Mus musculus Zinc finger protein 76 (Znf76)

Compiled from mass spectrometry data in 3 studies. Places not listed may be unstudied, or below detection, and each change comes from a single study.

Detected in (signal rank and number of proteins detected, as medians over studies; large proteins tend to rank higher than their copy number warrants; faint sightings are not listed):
  small intestine  #3100 of 6900 (1 study)
  spermatogonia  #3000 of 4600 (1 study)

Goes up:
  sorted male germ cells from mouse testis; early diplotene vs late pachytene spermatocytes: 1.7× (n=3)

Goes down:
  sorted male germ cells from mouse testis; early pachytene vs zygotene spermatocytes: 1.6× (n=3)